CHCHD5 coiled-coil-helix-coiled-coil-helix domain containing 5 in Danio rerio

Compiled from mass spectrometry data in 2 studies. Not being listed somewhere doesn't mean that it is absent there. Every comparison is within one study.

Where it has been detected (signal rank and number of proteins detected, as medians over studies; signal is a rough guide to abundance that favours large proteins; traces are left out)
• embryo — #1900 of 3800 (1 study)
• ventricle — #2500 of 5000 (1 study)
• atrium — #3200 of 5300 (1 study)